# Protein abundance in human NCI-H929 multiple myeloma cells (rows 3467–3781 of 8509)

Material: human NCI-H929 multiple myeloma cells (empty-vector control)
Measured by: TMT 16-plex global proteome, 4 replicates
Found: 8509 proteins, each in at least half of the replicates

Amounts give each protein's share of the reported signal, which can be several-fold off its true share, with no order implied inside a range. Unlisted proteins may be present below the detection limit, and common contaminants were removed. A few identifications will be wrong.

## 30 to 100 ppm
AARSD1 – Alanyl-tRNA editing protein Aarsd1 [Q9BTE6]
ABHD11 – sn-1-specific diacylglycerol lipase ABHD11 [Q8NFV4]
ACAT2 – Acetyl-CoA acetyltransferase, cytosolic [Q9BWD1]
ACSF2 – Medium-chain acyl-CoA ligase ACSF2, mitochondrial [Q96CM8]
ADAT2 – tRNA-specific adenosine deaminase 2 [Q7Z6V5]
ADI1 – Acireductone dioxygenase [Q9BV57]
AFF1 – AF4/FMR2 family member 1 [P51825]
ANAPC5 – Anaphase-promoting complex subunit 5 [Q9UJX4]
ANK3 – Ankyrin-3 [Q12955]
ANO10 – Anoctamin-10 [Q9NW15]
ANO8 – Anoctamin-8 [Q9HCE9]
APOBEC3G – DNA dC->dU-editing enzyme APOBEC-3G [Q9HC16]
APOO – MICOS complex subunit MIC26 [Q9BUR5]
ARHGAP27 – Rho GTPase-activating protein 27 [Q6ZUM4]
ARID3B – AT-rich interactive domain-containing protein 3B [Q8IVW6]
ARL1 – ADP-ribosylation factor-like protein 1 [P40616]
ASF1A – Histone chaperone ASF1A [Q9Y294]
ATG7 – Ubiquitin-like modifier-activating enzyme ATG7 [O95352]
ATOX1 – Copper transport protein ATOX1 [O00244]
ATP5MG – ATP synthase F(0) complex subunit g, mitochondrial [O75964]
ATP5MK – ATP synthase F(0) complex subunit k, mitochondrial [Q96IX5]
ATP6V1H – V-type proton ATPase subunit H [Q9UI12]
ATP9B – Probable phospholipid-transporting ATPase IIB [O43861]
ATPAF1 – ATP synthase mitochondrial F1 complex assembly factor 1 [Q5TC12]
AVEN – Cell death regulator Aven [Q9NQS1]
BACC1 – BPTF-associated chromatin complex component 1 [Q8IXM2]
BBX – HMG box transcription factor BBX [Q8WY36]
BCAS3 – BCAS3 microtubule associated cell migration factor [Q9H6U6]
BCS1L – Mitochondrial chaperone BCS1 [Q9Y276]
BICRA – BRD4-interacting chromatin-remodeling complex-associated protein [Q9NZM4]
BLM – RecQ-like DNA helicase BLM [P54132]
BNIP3 – BCL2/adenovirus E1B 19 kDa protein-interacting protein 3 [Q12983]
BRF1 – Transcription factor IIIB 90 kDa subunit [Q92994]
C1orf50 – Uncharacterized protein C1orf50 [Q9BV19]
C2CD5 – C2 domain-containing protein 5 [Q86YS7]
C5orf22 – UPF0489 protein C5orf22 [Q49AR2]
C8orf82 – UPF0598 protein C8orf82 [Q6P1X6]
CAPN15 – Calpain-15 [O75808]
CASC3 – Protein CASC3 [O15234]
CCDC124 – Coiled-coil domain-containing protein 124 [Q96CT7]
CCDC50 – Coiled-coil domain-containing protein 50 [Q8IVM0]
CD59 – CD59 glycoprotein [P13987]
CDK4 – Cyclin-dependent kinase 4 [P11802]
CEP55 – Centrosomal protein of 55 kDa [Q53EZ4]
CGGBP1 – CGG triplet repeat-binding protein 1 [Q9UFW8]
CHAF1B – Chromatin assembly factor 1 subunit B [Q13112]
CHMP7 – Charged multivesicular body protein 7 [Q8WUX9]
CHUK – Inhibitor of nuclear factor kappa-B kinase subunit alpha [O15111]
CKAP2L – Cytoskeleton-associated protein 2-like [Q8IYA6]
CLEC16A – Protein CLEC16A [Q2KHT3]
CNOT11 – CCR4-NOT transcription complex subunit 11 [Q9UKZ1]
COA4 – Cytochrome c oxidase assembly factor 4 homolog, mitochondrial [Q9NYJ1]
COBLL1 – Cordon-bleu protein-like 1 [Q53SF7]
COG4 – Conserved oligomeric Golgi complex subunit 4 [Q9H9E3]
COG5 – Conserved oligomeric Golgi complex subunit 5 [Q9UP83]
COG8 – Conserved oligomeric Golgi complex subunit 8 [Q96MW5]
COL6A1 – Collagen alpha-1(VI) chain [P12109]
COPS8 – COP9 signalosome complex subunit 8 [Q99627]
COQ3 – Ubiquinone biosynthesis O-methyltransferase, mitochondrial [Q9NZJ6]
COX5B – Cytochrome c oxidase subunit 5B, mitochondrial [P10606]
CRYZ – Quinone oxidoreductase [Q08257]
CSNK1D – Casein kinase I isoform delta [P48730]
CSPP1 – Centrosome and spindle pole-associated protein 1 [A0A7I2V5W3]
CSTB – Cystatin-B [P04080]
CSTF2T – Cleavage stimulation factor subunit 2 tau variant [Q9H0L4]
CUSTOS – Protein CUSTOS [Q96C57]
CYBA – Cytochrome b-245 light chain [P13498]
CZIB – CXXC motif containing zinc binding protein [Q9NWV4]
DAAM1 – Disheveled-associated activator of morphogenesis 1 [Q9Y4D1]
DAP3 – Small ribosomal subunit protein mS29 [P51398]
DCP1B – mRNA-decapping enzyme 1B [Q8IZD4]
DCTN4 – Dynactin subunit 4 [Q9UJW0]
DDB2 – DNA damage-binding protein 2 [Q92466]
DNAAF5 – Dynein axonemal assembly factor 5 [Q86Y56]
DOCK6 – Dedicator of cytokinesis protein 6 [Q96HP0]
DOCK9 – Dedicator of cytokinesis protein 9 [Q9BZ29]
DPP7 – Dipeptidyl peptidase 2 [Q9UHL4]
DTNB – Dystrobrevin beta [O60941]
DTYMK – Thymidylate kinase [P23919]
DUS1L – tRNA-dihydrouridine(16/17) synthase [NAD(P)(+)]-like [Q6P1R4]
EFR3A – Protein EFR3 homolog A [Q14156]
EIF1 – Eukaryotic translation initiation factor 1 [P41567]
ELP2 – Elongator complex protein 2 [Q6IA86]
EPB41L1 – Band 4.1-like protein 1 [Q9H4G0]
ERAL1 – GTPase Era, mitochondrial [O75616]
ERCC5 – DNA excision repair protein ERCC-5 [P28715]
ETHE1 – Persulfide dioxygenase ETHE1, mitochondrial [O95571]
EXOSC9 – Exosome complex component RRP45 [Q06265]
FAHD1 – Oxaloacetate tautomerase FAHD1, mitochondrial [Q6P587]
FAM120C – Constitutive coactivator of PPAR-gamma-like protein 2 [Q9NX05]
FAM83H – Protein FAM83H [Q6ZRV2]
FBXL20 – F-box/LRR-repeat protein 20 [Q96IG2]
FBXO38 – F-box only protein 38 [Q6PIJ6]
FKBP8 – Peptidyl-prolyl cis-trans isomerase FKBP8 [Q14318]
FLYWCH1 – FLYWCH-type zinc finger-containing protein 1 [Q4VC44]
FSAF1 – 40S small subunit processome assembly factor 1 [Q8NDD1]
FUT8 – Alpha-(1,6)-fucosyltransferase [Q9BYC5]
GALNT1 – Polypeptide N-acetylgalactosaminyltransferase 1 [Q10472]
GATB – Glutamyl-tRNA(Gln) amidotransferase subunit B, mitochondrial [O75879]
GCC1 – GRIP and coiled-coil domain-containing protein 1 [Q96CN9]
GLMN – Glomulin [Q92990]
GLRX – Glutaredoxin-1 [P35754]
GM2A – Ganglioside GM2 activator [P17900]
GNG7 – Guanine nucleotide-binding protein G(I)/G(S)/G(O) subunit gamma-7 [O60262]
GORAB – RAB6-interacting golgin [Q5T7V8]
GPALPP1 – GPALPP motifs-containing protein 1 [Q8IXQ4]
GPATCH11 – G patch domain-containing protein 11 [Q8N954]
GPR89A/GPR89B – Golgi pH regulator A [B7ZAQ6]
GRAMD4 – GRAM domain-containing protein 4 [Q6IC98]
GSTM1 – Glutathione S-transferase Mu 1 [P09488]
GTF2H1 – General transcription factor IIH subunit 1 [P32780]
H2AC14/H2AC12/H2AJ/… – Histone H2A type 1-J [Q99878]
HARS2 – Histidine--tRNA ligase, mitochondrial [P49590]
HAX1 – HCLS1-associated protein X-1 [O00165]
HERC5 – E3 ISG15--protein ligase HERC5 [Q9UII4]
HLA-C – HLA class I histocompatibility antigen, C alpha chain [P10321]
HMG20A – High mobility group protein 20A [Q9NP66]
HMGCS1 – Hydroxymethylglutaryl-CoA synthase, cytoplasmic [Q01581]
HPS5 – BLOC-2 complex member HPS5 [Q9UPZ3]
HSPA12A – Heat shock 70 kDa protein 12A [O43301]
IAH1 – Isoamyl acetate-hydrolyzing esterase 1 homolog [Q2TAA2]
ICE2 – Little elongation complex subunit 2 [Q659A1]
INPP5F – Phosphatidylinositide phosphatase SAC2 [Q9Y2H2]
INTS6L – Integrator complex subunit 6-like [Q5JSJ4]
IRF2 – Interferon regulatory factor 2 [P14316]
ISCU – Iron-sulfur cluster assembly enzyme ISCU [Q9H1K1]
ISY1 – Pre-mRNA-splicing factor ISY1 homolog [Q9ULR0]
ITGAV – Integrin alpha-V [P06756]
ITPRID2 – Protein ITPRID2 [P28290]
JMJD6 – Bifunctional arginine demethylase and lysyl-hydroxylase JMJD6 [Q6NYC1]
JPT2 – Jupiter microtubule associated homolog 2 [Q9H910]
KAT6A – Histone acetyltransferase KAT6A [Q92794]
KDM4A – Lysine-specific demethylase 4A [O75164]
KDM6A – Lysine-specific demethylase 6A [O15550]
KIAA0319L – Dyslexia-associated protein KIAA0319-like protein [Q8IZA0]
KPNA3 – Importin subunit alpha-4 [O00505]
KYAT3 – Kynurenine--oxoglutarate transaminase 3 [Q6YP21]
L2HGDH – L-2-hydroxyglutarate dehydrogenase, mitochondrial [Q9H9P8]
LAX1 – Lymphocyte transmembrane adapter 1 [Q8IWV1]
LCP2 – Lymphocyte cytosolic protein 2 [Q13094]
LDAH – Lipid droplet-associated hydrolase [Q9H6V9]
LENG8 – Leukocyte receptor cluster member 8 [Q96PV6]
LGMN – Legumain [Q99538]
LHPP – Phospholysine phosphohistidine inorganic pyrophosphate phosphatase [Q9H008]
LIME1 – Lck-interacting transmembrane adapter 1 [Q9H400]
LIMK2 – LIM domain kinase 2 [P53671]
LIMS1 – LIM and senescent cell antigen-like-containing domain protein 1 [P48059]
LRSAM1 – E3 ubiquitin-protein ligase LRSAM1 [Q6UWE0]
LTV1 – Protein LTV1 homolog [Q96GA3]
LY9 – T-lymphocyte surface antigen Ly-9 [Q9HBG7]
MAK16 – Protein MAK16 homolog [Q9BXY0]
MARF1 – Meiosis regulator and mRNA stability factor 1 [Q9Y4F3]
MB21D2 – Nucleotidyltransferase MB21D2 [Q8IYB1]
MBLAC2 – Acyl-coenzyme A thioesterase MBLAC2 [Q68D91]
MCAT – Malonyl-CoA-acyl carrier protein transacylase, mitochondrial [Q8IVS2]
MEF2C – Myocyte-specific enhancer factor 2C [Q06413]
METTL14 – N(6)-adenosine-methyltransferase non-catalytic subunit METTL14 [Q9HCE5]
MGAT2 – Alpha-1,6-mannosyl-glycoprotein 2-beta-N-acetylglucosaminyltransferase [Q10469]
MIF4GD – MIF4G domain-containing protein [A9UHW6]
MLH1 – DNA mismatch repair protein Mlh1 [P40692]
MRPL11 – Large ribosomal subunit protein uL11m [Q9Y3B7]
MRPL23 – Large ribosomal subunit protein uL23m [Q16540]
MRPL47 – Large ribosomal subunit protein uL29m [Q9HD33]
MRPL58 – Large ribosomal subunit protein mL62 [Q14197]
MRPS10 – Small ribosomal subunit protein uS10m [P82664]
MRPS27 – Small ribosomal subunit protein mS27 [Q92552]
MT1X – Metallothionein-1X [P80297]
MTCL1 – Microtubule cross-linking factor 1 [Q9Y4B5]
MTFR1 – Mitochondrial fission regulator 1 [Q15390]
MTRR – Methionine synthase reductase [Q9UBK8]
MYBL2 – Myb-related protein B [P10244]
MYCBP – c-Myc-binding protein [Q99417]
N4BP2 – NEDD4-binding protein 2 [Q86UW6]
NAF1 – H/ACA ribonucleoprotein complex non-core subunit NAF1 [Q96HR8]
NCDN – Neurochondrin [Q9UBB6]
NDUFA7 – NADH dehydrogenase [ubiquinone] 1 alpha subcomplex subunit 7 [O95182]
NDUFB6 – NADH dehydrogenase [ubiquinone] 1 beta subcomplex subunit 6 [O95139]
NDUFS7 – NADH dehydrogenase [ubiquinone] iron-sulfur protein 7, mitochondrial [O75251]
NECAP2 – Adaptin ear-binding coat-associated protein 2 [Q9NVZ3]
NEIL2 – Endonuclease 8-like 2 [Q969S2]
NEO1 – Neogenin [Q92859]
NHEJ1 – Non-homologous end-joining factor 1 [Q9H9Q4]
NHLRC3 – NHL repeat-containing protein 3 [Q5JS37]
NUDCD1 – NudC domain-containing protein 1 [Q96RS6]
NUDCD3 – NudC domain-containing protein 3 [Q8IVD9]
NUP37 – Nucleoporin Nup37 [Q8NFH4]
OSBPL9 – Oxysterol-binding protein-related protein 9 [Q96SU4]
OTULIN – Ubiquitin thioesterase otulin [Q96BN8]
PACSIN2 – Protein kinase C and casein kinase substrate in neurons protein 2 [Q9UNF0]
PAK1 – Serine/threonine-protein kinase PAK 1 [Q13153]
PAXIP1 – PAX-interacting protein 1 [Q6ZW49]
PDIA5 – Protein disulfide-isomerase A5 [Q14554]
PDLIM1 – PDZ and LIM domain protein 1 [O00151]
PDP1 – [Pyruvate dehydrogenase [acetyl-transferring]]-phosphatase 1, mitochondrial [Q9P0J1]
PHAX – Phosphorylated adapter RNA export protein [Q9H814]
PHF10 – PHD finger protein 10 [Q8WUB8]
PIK3R2 – Phosphatidylinositol 3-kinase regulatory subunit beta [O00459]
PIR – Pirin [O00625]
PNO1 – RNA-binding protein PNO1 [Q9NRX1]
POLDIP2 – Polymerase delta-interacting protein 2 [Q9Y2S7]
POLR1C – DNA-directed RNA polymerases I and III subunit RPAC1 [O15160]
PPCS – Phosphopantothenate--cysteine ligase [Q9HAB8]
PPHLN1 – Periphilin-1 [Q8NEY8]
PPP1R3D – Protein phosphatase 1 regulatory subunit 3D [O95685]
PRKCA – Protein kinase C alpha type [P17252]
PRORP – Mitochondrial ribonuclease P catalytic subunit [O15091]
PRPF39 – Pre-mRNA-processing factor 39 [Q86UA1]
PSMD8 – 26S proteasome non-ATPase regulatory subunit 8 [P48556]
PSMD9 – 26S proteasome non-ATPase regulatory subunit 9 [O00233]
PTER – N-acetyltaurine hydrolase [Q96BW5]
PTRH2 – Peptidyl-tRNA hydrolase 2, mitochondrial [Q9Y3E5]
PYM1 – Partner of Y14 and mago [Q9BRP8]
QPRT – Nicotinate-nucleotide pyrophosphorylase [carboxylating] [Q15274]
QTRT2 – Queuine tRNA-ribosyltransferase accessory subunit 2 [Q9H974]
RABGEF1 – Rab5 GDP/GTP exchange factor [Q9UJ41]
RAC2 – Ras-related C3 botulinum toxin substrate 2 [P15153]
RANBP9 – Ran-binding protein 9 [Q96S59]
RASSF5 – Ras association domain-containing protein 5 [Q8WWW0]
RBM42 – RNA-binding protein 42 [Q9BTD8]
RBM7 – RNA-binding protein 7 [Q9Y580]
RC3H1 – Roquin-1 [Q5TC82]
REEP5 – Receptor expression-enhancing protein 5 [Q00765]
RETSAT – All-trans-retinol 13,14-reductase [Q6NUM9]
REXO4 – RNA exonuclease 4 [Q9GZR2]
RINT1 – RAD50-interacting protein 1 [Q6NUQ1]
RNASEH2C – Ribonuclease H2 subunit C [Q8TDP1]
RNASET2 – Ribonuclease T2 [O00584]
RNF169 – E3 ubiquitin-protein ligase RNF169 [Q8NCN4]
RPL29 – Large ribosomal subunit protein eL29 [P47914]
RPS14 – Small ribosomal subunit protein uS11 [P62263]
RPS15A – Small ribosomal subunit protein uS8 [P62244]
RPS20 – Small ribosomal subunit protein uS10 [P60866]
RPS25 – Small ribosomal subunit protein eS25 [P62851]
RPS6KA1 – Ribosomal protein S6 kinase alpha-1 [Q15418]
RRAGC – Ras-related GTP-binding protein C [Q9HB90]
RTN4IP1 – NAD(P)H oxidoreductase RTN4IP1, mitochondrial [Q8WWV3]
RUBCN – Run domain Beclin-1-interacting and cysteine-rich domain-containing protein [Q92622]
SAMD1 – Sterile alpha motif domain-containing protein 1 [Q6SPF0]
SDF2L1 – Stromal cell-derived factor 2-like protein 1 [Q9HCN8]
SEH1L – Nucleoporin SEH1 [Q96EE3]
SELENOO – Protein adenylyltransferase SelO, mitochondrial [Q9BVL4]
SELENOS – Selenoprotein S [Q9BQE4]
SEMA4B – Semaphorin-4B [Q9NPR2]
SENP6 – Sentrin-specific protease 6 [Q9GZR1]
SGO2 – Shugoshin 2 [Q562F6]
SH2D3C – SH2 domain-containing protein 3C [Q8N5H7]
SH3BP2 – SH3 domain-binding protein 2 [P78314]
SIPA1 – Signal-induced proliferation-associated protein 1 [Q96FS4]
SIRT1 – NAD-dependent protein deacetylase sirtuin-1 [Q96EB6]
SLC35E1 – Solute carrier family 35 member E1 [Q96K37]
SLC38A10 – Solute carrier family 38 member 10 [Q9HBR0]
SLC44A1 – Choline transporter-like protein 1 [Q8WWI5]
SLC4A2 – Anion exchange protein 2 [P04920]
SRSF9 – Serine/arginine-rich splicing factor 9 [Q13242]
STAMBP – STAM-binding protein [O95630]
STAT4 – Signal transducer and activator of transcription 4 [Q14765]
STK38 – Serine/threonine-protein kinase 38 [Q15208]
STOM – Stomatin [P27105]
STRIP1 – Striatin-interacting protein 1 [Q5VSL9]
STRN4 – Striatin-4 [Q9NRL3]
STX11 – Syntaxin-11 [O75558]
STX12 – Syntaxin-12 [Q86Y82]
STXBP3 – Syntaxin-binding protein 3 [O00186]
SYNM – Synemin [O15061]
SYVN1 – E3 ubiquitin-protein ligase synoviolin [Q86TM6]
TACO1 – Translational activator of cytochrome c oxidase 1 [Q9BSH4]
TAF5 – Transcription initiation factor TFIID subunit 5 [Q15542]
TAOK1 – Serine/threonine-protein kinase TAO1 [Q7L7X3]
TAX1BP1 – Tax1-binding protein 1 [Q86VP1]
TBCEL – Tubulin-specific chaperone cofactor E-like protein [Q5QJ74]
TEFM – Transcription elongation factor, mitochondrial [Q96QE5]
TMED5 – Transmembrane emp24 domain-containing protein 5 [Q9Y3A6]
TMED8 – Protein TMED8 [Q6PL24]
TMEM120B – Transmembrane protein 120B [A0PK00]
TMEM30A – Cell cycle control protein 50A [Q9NV96]
TMX1 – Thioredoxin-related transmembrane protein 1 [Q9H3N1]
TNFAIP3 – Tumor necrosis factor alpha-induced protein 3 [P21580]
TNFRSF10A – Tumor necrosis factor receptor superfamily member 10A [O00220]
TRAFD1 – TRAF-type zinc finger domain-containing protein 1 [O14545]
TRIM32 – E3 ubiquitin-protein ligase TRIM32 [Q13049]
TRIO – Triple functional domain protein [O75962]
TRIP10 – Cdc42-interacting protein 4 [Q15642]
TRIP13 – Pachytene checkpoint protein 2 homolog [Q15645]
TRMT112 – Multifunctional methyltransferase subunit TRM112-like protein [Q9UI30]
TRMT5 – tRNA (guanine(37)-N(1))-methyltransferase [Q32P41]
TTC17 – Tetratricopeptide repeat protein 17 [Q96AE7]
TTF1 – Transcription termination factor 1 [Q15361]
TUBGCP4 – Gamma-tubulin complex component 4 [Q9UGJ1]
TUBGCP5 – Gamma-tubulin complex component 5 [Q96RT8]
TUBGCP6 – Gamma-tubulin complex component 6 [Q96RT7]
TWF1 – Twinfilin-1 [Q12792]
TYK2 – Non-receptor tyrosine-protein kinase TYK2 [P29597]
UBE2G1 – Ubiquitin-conjugating enzyme E2 G1 [P62253]
UBLCP1 – Ubiquitin-like domain-containing CTD phosphatase 1 [Q8WVY7]
UBP1 – Upstream-binding protein 1 [Q9NZI7]
UQCRH/UQCRHL – Cytochrome b-c1 complex subunit 6, mitochondrial [P07919]
UQCRQ – Cytochrome b-c1 complex subunit 8 [O14949]
USP3 – Ubiquitin carboxyl-terminal hydrolase 3 [Q9Y6I4]
USP33 – Ubiquitin carboxyl-terminal hydrolase 33 [Q8TEY7]
UTP25 – U3 small nucleolar RNA-associated protein 25 homolog [Q68CQ4]
VAMP7 – Vesicle-associated membrane protein 7 [P51809]
VEZF1 – Vascular endothelial zinc finger 1 [Q14119]
VPS13B – Intermembrane lipid transfer protein VPS13B [Q7Z7G8]
VPS36 – Vacuolar protein-sorting-associated protein 36 [Q86VN1]
VPS45 – Vacuolar protein sorting-associated protein 45 [Q9NRW7]
WDR6 – tRNA (34-2'-O)-methyltransferase regulator WDR6 [Q9NNW5]
YEATS2 – YEATS domain-containing protein 2 [Q9ULM3]
YTHDC1 – YTH domain-containing protein 1 [Q96MU7]
YTHDF1 – YTH domain-containing family protein 1 [Q9BYJ9]
YY1 – Transcriptional repressor protein YY1 [P25490]
ZBTB33 – Transcriptional regulator Kaiso [Q86T24]
ZCCHC9 – Zinc finger CCHC domain-containing protein 9 [Q8N567]
ZHX2 – Zinc fingers and homeoboxes protein 2 [Q9Y6X8]
ZNF275 – Zinc finger protein 275 [Q9NSD4]
ZYX – Zyxin [Q15942]